Homo sapiens FLT3 (Receptor-type tyrosine-protein kinase FLT3)

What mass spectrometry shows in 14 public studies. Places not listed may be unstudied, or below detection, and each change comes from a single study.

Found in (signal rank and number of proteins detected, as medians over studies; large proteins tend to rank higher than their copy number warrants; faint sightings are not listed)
MM6 cells: no. 480 of 5900 (1 study)
SEM cells: no. 670 of 8100 (1 study)
Mono-Mac-6 cells: no. 580 of 6000 (1 study)
testis: no. 1300 of 2000 (1 study)
MOLM-13 cells: no. 3300 of 7600 (2 studies, 2700 to 3900)
AML cells: no. 2900 of 5700 (1 study)
peripheral blood AML blasts: no. 3100 of 5500 (1 study)
MV4-11 cells: no. 3100 of 5500 (4 studies, 2600 to 3300)
RS4;11 cells: no. 3500 of 5800 (1 study)
peripheral blood leukemia cells: no. 3800 of 5800 (1 study)
prostate cancer cells: no. 6200 of 9600 (1 study)

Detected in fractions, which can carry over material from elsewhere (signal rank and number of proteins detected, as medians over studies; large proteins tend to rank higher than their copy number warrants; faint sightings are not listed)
SEM cells, cell surface: no. 2 of 2400 (1 study)
BEL-1 cells, cell surface: no. 20 of 2300 (1 study)
REH cells, cell surface: no. 40 of 2300 (1 study)
TOM-1 cells, cell surface: no. 47 of 2300 (1 study)
B-ALL cell lines, cell surface: no. 41 of 750 (1 study)
KOPN-8 cells, cell surface: no. 110 of 2100 (1 study)
SUP-B15 cells, cell surface: no. 140 of 2300 (1 study)
MOLM-14 cells, extracellular vesicles: no. 170 of 2800 (1 study)
BV-173 cells, cell surface: no. 190 of 2500 (1 study)

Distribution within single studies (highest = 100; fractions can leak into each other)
SEM cells cell surface 100, BEL-1 cells cell surface 10, REH cells cell surface 9, TOM-1 cells cell surface 8, down to EBV B lymphoblastoid cells cell surface 1
MM6 cells 100, Mono-Mac-6 cells 88, MM1 cells 22, RS4;11 cells 5, down to ME-1 cells 1
SEM cells 100, ALL-PO cells 20, KOPN-8 cells 18, Kasumi-10 cells 18, down to COG-LL-402h cells 5

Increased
Sertoli cell only syndrome vs obstructive azoospermia with normal spermatogenesis, in formalin-fixed paraffin-embedded testis biopsies from men with azoospermia: 1.5-fold (n=9)

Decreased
100 nM crenolanib vs DMSO control, in extracellular vesicles secreted by human MOLM-14 acute myeloid leukemia cells: 2.5-fold (n=3)
10 nM crenolanib plus 50 nM HPI-1 vs DMSO control, in extracellular vesicles secreted by human MOLM-14 acute myeloid leukemia cells: 1.8-fold (n=3)

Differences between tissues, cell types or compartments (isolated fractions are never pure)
RS4;11 B-ALL cells vs EBV B lymphoblastoid cells, in Homo sapiens cell surface: 12-fold higher (n=3)